**PA0163 (Probable transcriptional regulator), Pseudomonas aeruginosa**

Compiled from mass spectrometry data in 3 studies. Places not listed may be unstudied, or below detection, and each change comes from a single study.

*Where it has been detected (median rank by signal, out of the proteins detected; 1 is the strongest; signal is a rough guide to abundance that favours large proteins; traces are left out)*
- cultured cells | no. 1900 of 3500 (2 studies, 1200 to 2700)
- cultured cells (Pseudomonas aeruginosa with Pseudomonas phage WCHPA-P1) | no. 2100 of 3400 (1 study)

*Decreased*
- oxaborole-resistant mutant 10 vs wild type [Pseudomonas aeruginosa cultured in LB medium to early stationary phase]: 1.6x (n=4)